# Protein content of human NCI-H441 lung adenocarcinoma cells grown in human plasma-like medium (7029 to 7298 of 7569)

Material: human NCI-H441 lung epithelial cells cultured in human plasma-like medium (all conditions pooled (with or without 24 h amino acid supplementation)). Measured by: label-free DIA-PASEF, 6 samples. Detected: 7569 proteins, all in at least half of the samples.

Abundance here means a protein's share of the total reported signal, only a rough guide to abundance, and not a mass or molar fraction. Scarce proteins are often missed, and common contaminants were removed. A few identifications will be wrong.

ARHGAP21 (Rho GTPase-activating protein 21): 5.2 ppm; MUC13 (Mucin-13): 5.2 ppm; KLF4 (Krueppel-like factor 4): 5.2 ppm; TRAPPC14 (Trafficking protein particle complex subunit 14): 5.1 ppm; HACE1 (E3 ubiquitin-protein ligase HACE1): 5.1 ppm; SGO1 (Shugoshin 1): 5.1 ppm; MLLT6 (Protein AF-17): 5.1 ppm; ZNF888 (Zinc finger protein 888): 5.1 ppm; VPS13B (Intermembrane lipid transfer protein VPS13B): 5.1 ppm; TRAF3 (TNF receptor-associated factor 3): 5.1 ppm.
UGCG (Ceramide glucosyltransferase): 5.1 ppm; LRP5 (Low-density lipoprotein receptor-related protein 5): 5.1 ppm; RGS14 (Regulator of G-protein signaling 14): 5.1 ppm; NIPA2 (Magnesium transporter NIPA2): 5.1 ppm; TIFA (TRAF-interacting protein with FHA domain-containing protein A): 5.1 ppm; SDHAF4 (Succinate dehydrogenase assembly factor 4, mitochondrial): 5 ppm; INPP5D (Phosphatidylinositol 3,4,5-trisphosphate 5-phosphatase 1): 5 ppm; FZD7 (Frizzled-7): 5 ppm; ATP23 (Mitochondrial inner membrane protease ATP23 homolog): 5 ppm; KCTD9 (BTB/POZ domain-containing protein KCTD9): 5 ppm.
GRAMD1B (Protein Aster-B): 5 ppm; MTF2 (Metal-response element-binding transcription factor 2): 5 ppm; FBXL3 (F-box/LRR-repeat protein 3): 5 ppm; CLIC5 (Chloride intracellular channel protein 5): 5 ppm; KLK10 (Kallikrein-10): 5 ppm; SLC29A3 (Equilibrative nucleoside transporter 3): 5 ppm; PSEN1 (Presenilin-1): 5 ppm; SNX19 (Sorting nexin-19): 5 ppm; SCAPER (S phase cyclin A-associated protein in the endoplasmic reticulum): 5 ppm; DTNB (Dystrobrevin beta): 5 ppm.
TMPRSS11E (Transmembrane protease serine 11E): 5 ppm; CGNL1 (Cingulin-like protein 1): 5 ppm; CHKB (Choline/ethanolamine kinase): 5 ppm; GPC1 (Glypican-1): 5 ppm; TRIM36 (E3 ubiquitin-protein ligase TRIM36): 5 ppm; PHF20L1 (PHD finger protein 20-like protein 1): 5 ppm; RBL1 (Retinoblastoma-like protein 1): 5 ppm; PHACTR2 (Phosphatase and actin regulator 2): 5 ppm; PTPN14 (Tyrosine-protein phosphatase non-receptor type 14): 5 ppm; VPS54 (Vacuolar protein sorting-associated protein 54): 5 ppm.
SPATA33 (Spermatogenesis-associated protein 33): 4.9 ppm; SLC9A7 (Sodium/hydrogen exchanger 7): 4.9 ppm; REPS2 (RalBP1-associated Eps domain-containing protein 2): 4.9 ppm; AKR1C2 (Aldo-keto reductase family 1 member C2): 4.9 ppm; ZDHHC9 (Palmitoyltransferase ZDHHC9): 4.9 ppm; COMMD1 (COMM domain-containing protein 1): 4.9 ppm; CDKN3 (Cyclin-dependent kinase inhibitor 3): 4.9 ppm; MRS2 (Magnesium transporter MRS2 homolog, mitochondrial): 4.9 ppm; EIF4ENIF1 (Eukaryotic translation initiation factor 4E transporter): 4.9 ppm; OAS1 (2'-5'-oligoadenylate synthase 1): 4.9 ppm.
RP9 (Retinitis pigmentosa 9 protein): 4.8 ppm; ADAM28 (Disintegrin and metalloproteinase domain-containing protein 28): 4.8 ppm; ABCD1 (ATP-binding cassette sub-family D member 1): 4.8 ppm; WDR19 (WD repeat-containing protein 19): 4.8 ppm; ARHGAP42 (Rho GTPase-activating protein 42): 4.8 ppm; ZHX3 (Zinc fingers and homeoboxes protein 3): 4.8 ppm; IFNGR1 (Interferon gamma receptor 1): 4.8 ppm; NRP2 (Neuropilin-2): 4.8 ppm; RFX5 (DNA-binding protein RFX5): 4.8 ppm; CALHM2 (Calcium homeostasis modulator protein 2): 4.7 ppm.
VSTM2L (V-set and transmembrane domain-containing protein 2-like protein): 4.7 ppm; ABL1 (Tyrosine-protein kinase ABL1): 4.7 ppm; PCLAF (PCNA-associated factor): 4.7 ppm; SORT1 (Sortilin): 4.7 ppm; GJB3 (Gap junction beta-3 protein): 4.7 ppm; PDK2 ([Pyruvate dehydrogenase (acetyl-transferring)] kinase isozyme 2, mitochondrial): 4.7 ppm; PRR36 (Proline-rich protein 36): 4.7 ppm; ANKRD40 (Ankyrin repeat domain-containing protein 40): 4.7 ppm; GXYLT1 (Glucoside xylosyltransferase 1): 4.7 ppm; KLHL12 (Kelch-like protein 12): 4.7 ppm.
AASS (Alpha-aminoadipic semialdehyde synthase, mitochondrial): 4.7 ppm; C2CD2L (Phospholipid transfer protein C2CD2L): 4.7 ppm; SEMA4C (Semaphorin-4C): 4.7 ppm; ARHGEF3 (Rho guanine nucleotide exchange factor 3): 4.6 ppm; HIGD1A (HIG1 domain family member 1A, mitochondrial): 4.6 ppm; C6orf136 (Uncharacterized protein C6orf136): 4.6 ppm; SEMA3C (Semaphorin-3C): 4.6 ppm; TRAF3IP1 (TRAF3-interacting protein 1): 4.6 ppm; NMES1 (Normal mucosa of esophagus-specific gene 1 protein): 4.6 ppm; PIDD1 (p53-induced death domain-containing protein 1): 4.6 ppm.
PKD2 (Polycystin-2): 4.6 ppm; EDEM1 (ER degradation-enhancing alpha-mannosidase-like protein 1): 4.6 ppm; ZNF3 (Zinc finger protein 3): 4.6 ppm; SHQ1 (Protein SHQ1 homolog): 4.6 ppm; NR2F6 (Nuclear receptor subfamily 2 group F member 6): 4.6 ppm; FSD1 (Fibronectin type III and SPRY domain-containing protein 1): 4.6 ppm; POT1 (Protection of telomeres protein 1): 4.6 ppm; SDHAF2 (Succinate dehydrogenase assembly factor 2, mitochondrial): 4.6 ppm; ATG4C (Cysteine protease ATG4C): 4.6 ppm; ZNF574 (Zinc finger protein 574): 4.6 ppm.
MIF4GD (MIF4G domain-containing protein): 4.6 ppm; LPIN1 (Phosphatidate phosphatase LPIN1): 4.6 ppm; SNCA (Alpha-synuclein): 4.5 ppm; ZMIZ1 (Zinc finger MIZ domain-containing protein 1): 4.5 ppm; JMJD7 (Bifunctional peptidase and (3S)-lysyl hydroxylase JMJD7): 4.5 ppm; BBS1 (BBSome complex member BBS1): 4.5 ppm; PACS2 (Phosphofurin acidic cluster sorting protein 2): 4.5 ppm; AP5B1 (AP-5 complex subunit beta-1): 4.5 ppm; BICRA (BRD4-interacting chromatin-remodeling complex-associated protein): 4.5 ppm; MMS22L (Protein MMS22-like): 4.5 ppm.
CCNA2 (Cyclin-A2): 4.5 ppm; TRAPPC13 (Trafficking protein particle complex subunit 13): 4.5 ppm; TECPR2 (Tectonin beta-propeller repeat-containing protein 2): 4.5 ppm; ORC6 (Origin recognition complex subunit 6): 4.5 ppm; FANCB (Fanconi anemia group B protein): 4.5 ppm; SBF2 (Myotubularin-related protein 13): 4.5 ppm; IQSEC2 (IQ motif and SEC7 domain-containing protein 2): 4.4 ppm; ZC2HC1A (Zinc finger C2HC domain-containing protein 1A): 4.4 ppm; CCNL2 (Cyclin-L2): 4.4 ppm; IFI44 (Interferon-induced protein 44): 4.4 ppm.
WHR1 (Winged helix repair factor 1): 4.4 ppm; PLEKHO2 (Pleckstrin homology domain-containing family O member 2): 4.4 ppm; NOVA1 (RNA-binding protein Nova-1): 4.4 ppm; CENPL (Centromere protein L): 4.4 ppm; GID4 (Glucose-induced degradation protein 4 homolog): 4.4 ppm; NCOA4 (Nuclear receptor coactivator 4): 4.4 ppm; ADNP2 (Activity-dependent neuroprotector homeobox protein 2): 4.4 ppm; GTF3C6 (General transcription factor 3C polypeptide 6): 4.4 ppm; ZNF703 (Zinc finger protein 703): 4.4 ppm; ATP2A3 (Sarcoplasmic/endoplasmic reticulum calcium ATPase 3): 4.4 ppm.
CABLES1 (CDK5 and ABL1 enzyme substrate 1): 4.4 ppm; PCGF5 (Polycomb group RING finger protein 5): 4.4 ppm; MCL1 (Induced myeloid leukemia cell differentiation protein Mcl-1): 4.4 ppm; KATNBL1 (KATNB1-like protein 1): 4.4 ppm; PTPRG (Receptor-type tyrosine-protein phosphatase gamma): 4.4 ppm; CIC (Protein capicua homolog): 4.4 ppm; CAND2 (Cullin-associated NEDD8-dissociated protein 2): 4.4 ppm; NUDT11 (Diphosphoinositol polyphosphate phosphohydrolase 3-beta): 4.4 ppm; MIER3 (Mesoderm induction early response protein 3): 4.4 ppm; DVL3 (Segment polarity protein dishevelled homolog DVL-3): 4.4 ppm.
PLXND1 (Plexin-D1): 4.3 ppm; SMUG1 (Single-strand selective monofunctional uracil DNA glycosylase): 4.3 ppm; OTUB2 (Ubiquitin thioesterase OTUB2): 4.3 ppm; RRAGB (Ras-related GTP-binding protein B): 4.3 ppm; ATP6V1B1 (V-type proton ATPase subunit B, kidney isoform): 4.3 ppm; FGFR1OP2 (FGFR1 oncogene partner 2): 4.3 ppm; FRA10AC1 (Protein FRA10AC1): 4.3 ppm; EPHX2 (Bifunctional epoxide hydrolase 2): 4.3 ppm; MTSS2 (Protein MTSS 2): 4.3 ppm; MUTYH (Adenine DNA glycosylase): 4.3 ppm.
PUS7L (Pseudouridylate synthase PUS7L): 4.2 ppm; ZNF131 (Zinc finger protein 131): 4.2 ppm; JADE3 (Protein Jade-3): 4.2 ppm; GATA6 (Transcription factor GATA-6): 4.2 ppm; ATF6 (Cyclic AMP-dependent transcription factor ATF-6 alpha): 4.2 ppm; UPK3BL1/UPK3BL2 (Uroplakin-3b-like protein 1): 4.2 ppm; TMSB4X (Thymosin beta-4): 4.2 ppm; TNFAIP8 (Tumor necrosis factor alpha-induced protein 8): 4.2 ppm; TNFRSF10A (Tumor necrosis factor receptor superfamily member 10A): 4.2 ppm; CFAP410 (Cilia- and flagella-associated protein 410): 4.2 ppm.
ALDH1A2 (Retinal dehydrogenase 2): 4.2 ppm; CCDC85C (Coiled-coil domain-containing protein 85C): 4.2 ppm; DAB2 (Disabled homolog 2): 4.2 ppm; TAFAZZIN (Tafazzin): 4.2 ppm; VAMP4 (Vesicle-associated membrane protein 4): 4.2 ppm; SZT2 (KICSTOR complex protein SZT2): 4.2 ppm; NAA16 (N-alpha-acetyltransferase 16, NatA auxiliary subunit): 4.1 ppm; ZNF503 (Zinc finger protein 503): 4.1 ppm; NOTCH3 (Neurogenic locus notch homolog protein 3): 4.1 ppm; EIF2AK1 (Eukaryotic translation initiation factor 2-alpha kinase 1): 4.1 ppm.
DNAJA4 (DnaJ homolog subfamily A member 4): 4.1 ppm; CDKN2A (Cyclin-dependent kinase inhibitor 2A): 4.1 ppm; CRTC2 (CREB-regulated transcription coactivator 2): 4.1 ppm; SLC5A1 (Sodium/glucose cotransporter 1): 4.1 ppm; PRKAA2 (5'-AMP-activated protein kinase catalytic subunit alpha-2): 4.1 ppm; THEMIS2 (Protein THEMIS2): 4.1 ppm; HGFAC (Hepatocyte growth factor activator serine protease): 4.1 ppm; ZBTB40 (Zinc finger and BTB domain-containing protein 40): 4.1 ppm; MCM9 (DNA helicase MCM9): 4.1 ppm; SENP2 (Sentrin-specific protease 2): 4.1 ppm.
TOMM40L (Mitochondrial import receptor subunit TOM40B): 4.1 ppm; CXCL1 (Growth-regulated alpha protein): 4.1 ppm; POLL (DNA polymerase lambda): 4.1 ppm; ZNF691 (Zinc finger protein 691): 4.1 ppm; PINX1 (PIN2/TERF1-interacting telomerase inhibitor 1): 4.1 ppm; PCDH7 (Protocadherin-7): 4.1 ppm; TMCC1 (Transmembrane and coiled-coil domains protein 1): 4.1 ppm; ZFP62 (Zinc finger protein 62 homolog): 4.1 ppm; ZNF664 (Zinc finger protein 664): 4.1 ppm; TRPS1 (Zinc finger transcription factor Trps1): 4.1 ppm.
NEFM (Neurofilament medium polypeptide): 4 ppm; SERGEF (Secretion-regulating guanine nucleotide exchange factor): 4 ppm; ZNF654 (Zinc finger protein 654): 4 ppm; IL1RN (Interleukin-1 receptor antagonist protein): 4 ppm; APOBEC3F (DNA dC->dU-editing enzyme APOBEC-3F): 4 ppm; HAL (Histidine ammonia-lyase): 4 ppm; ANO1 (Anoctamin-1): 4 ppm; COQ10B (Coenzyme Q-binding protein COQ10 homolog B, mitochondrial): 4 ppm; IFT70A (Intraflagellar transport protein 70A): 4 ppm; COA1 (Cytochrome c oxidase assembly factor 1 homolog): 4 ppm.
HEXD (Hexosaminidase D): 4 ppm; KLHDC10 (Kelch domain-containing protein 10): 4 ppm; F3 (Tissue factor): 4 ppm; SDCCAG8 (Serologically defined colon cancer antigen 8): 4 ppm; BBS9 (Protein PTHB1): 4 ppm; NSUN3 (tRNA (cytosine(34)-C(5))-methyltransferase, mitochondrial): 3.9 ppm; GTDC1 (tRNA-queuosine alpha-mannosyltransferase): 3.9 ppm; SSH2 (Protein phosphatase Slingshot homolog 2): 3.9 ppm; ARHGEF28 (Rho guanine nucleotide exchange factor 28): 3.9 ppm; SCAND1 (SCAN domain-containing protein 1): 3.9 ppm.
WDR35 (WD repeat-containing protein 35): 3.9 ppm; HERC5 (E3 ISG15--protein ligase HERC5): 3.9 ppm; TTC21B (Tetratricopeptide repeat protein 21B): 3.9 ppm; BTBD9 (BTB/POZ domain-containing protein 9): 3.9 ppm; CTC1 (CST complex subunit CTC1): 3.9 ppm; PCGF1 (Polycomb group RING finger protein 1): 3.9 ppm; SLC35D2 (Nucleotide sugar transporter SLC35D2): 3.9 ppm; CES2 (Cocaine esterase): 3.9 ppm; SERPINB7 (Serpin B7): 3.9 ppm; HSP90AA4P (Putative heat shock protein HSP 90-alpha A4): 3.9 ppm.
CCNE1 (G1/S-specific cyclin-E1): 3.9 ppm; SPHK2 (Sphingosine kinase 2): 3.9 ppm; STARD3 (StAR-related lipid transfer protein 3): 3.9 ppm; KLHL42 (Kelch-like protein 42): 3.8 ppm; HNF4G (Hepatocyte nuclear factor 4-gamma): 3.8 ppm; ZBTB20 (Zinc finger and BTB domain-containing protein 20): 3.8 ppm; TLK2 (Serine/threonine-protein kinase tousled-like 2): 3.8 ppm; TBC1D7 (TBC1 domain family member 7): 3.8 ppm; ENTPD5 (Nucleoside diphosphate phosphatase ENTPD5): 3.8 ppm; PRSS21 (Testisin): 3.8 ppm.
TCP11L2 (T-complex protein 11-like protein 2): 3.8 ppm; RASA3 (Ras GTPase-activating protein 3): 3.8 ppm; FBXO11 (F-box only protein 11): 3.8 ppm; GSTM2 (Glutathione S-transferase Mu 2): 3.8 ppm; TCTN3 (Tectonic-3): 3.8 ppm; TASOR2 (Protein TASOR 2): 3.8 ppm; CABLES2 (CDK5 and ABL1 enzyme substrate 2): 3.8 ppm; ABHD17C (Alpha/beta hydrolase domain-containing protein 17C): 3.8 ppm; MAP3K5 (Mitogen-activated protein kinase kinase kinase 5): 3.8 ppm; DTWD1 (tRNA-uridine aminocarboxypropyltransferase 1): 3.8 ppm.
ABHD2 (Monoacylglycerol lipase ABHD2): 3.8 ppm; MAP3K1 (Mitogen-activated protein kinase kinase kinase 1): 3.8 ppm; CD44 (CD44 antigen): 3.8 ppm; ZNF655 (Zinc finger protein 655): 3.7 ppm; GALT (Galactose-1-phosphate uridylyltransferase): 3.7 ppm; TCF12 (Transcription factor 12): 3.7 ppm; GNPDA2 (Glucosamine-6-phosphate deaminase 2): 3.7 ppm; TRIM13 (E3 ubiquitin-protein ligase TRIM13): 3.7 ppm; PIK3CD (Phosphatidylinositol 4,5-bisphosphate 3-kinase catalytic subunit delta isoform): 3.7 ppm; SLC19A2 (Thiamine transporter 1): 3.7 ppm.
EPB41L3 (Band 4.1-like protein 3): 3.7 ppm; CLEC3B (Tetranectin): 3.7 ppm; SS18L1 (Calcium-responsive transactivator): 3.7 ppm; ALPK3 (Alpha-protein kinase 3): 3.7 ppm; CUL9 (Cullin-9): 3.7 ppm; SNRNP48 (U11/U12 small nuclear ribonucleoprotein 48 kDa protein): 3.7 ppm; JUN (Transcription factor Jun): 3.7 ppm; BCL7B (B-cell CLL/lymphoma 7 protein family member B): 3.7 ppm; SPICE1 (Spindle and centriole-associated protein 1): 3.7 ppm; SAMD8 (Sphingomyelin synthase-related protein 1): 3.7 ppm.
CALCOCO1 (Calcium-binding and coiled-coil domain-containing protein 1): 3.7 ppm; PGAP1 (GPI inositol-deacylase): 3.7 ppm; LENG1 (Leukocyte receptor cluster member 1): 3.7 ppm; MAP2K6 (Dual specificity mitogen-activated protein kinase kinase 6): 3.7 ppm; OSBPL1A (Oxysterol-binding protein-related protein 1): 3.7 ppm; DDC (Aromatic-L-amino-acid decarboxylase): 3.7 ppm; DENND4B (DENN domain-containing protein 4B): 3.6 ppm; CHST4 (Carbohydrate sulfotransferase 4): 3.6 ppm; GRK3 (G protein-coupled receptor kinase 3): 3.6 ppm; ABITRAM (Protein Abitram): 3.6 ppm.
ARHGEF11 (Rho guanine nucleotide exchange factor 11): 3.6 ppm; WNK2 (Serine/threonine-protein kinase WNK2): 3.6 ppm; SIX4 (Homeobox protein SIX4): 3.6 ppm; GCNT3 (Beta-1,3-galactosyl-O-glycosyl-glycoprotein beta-1,6-N-acetylglucosaminyltransferase 3): 3.6 ppm; CAMK1 (Calcium/calmodulin-dependent protein kinase type 1): 3.6 ppm; AFAP1 (Actin filament-associated protein 1): 3.6 ppm; SAC3D1 (SAC3 domain-containing protein 1): 3.6 ppm; GPD1 (Glycerol-3-phosphate dehydrogenase [NAD(+)], cytoplasmic): 3.5 ppm; BCAT1 (Branched-chain-amino-acid aminotransferase, cytosolic): 3.5 ppm; VDR (Vitamin D3 receptor): 3.5 ppm.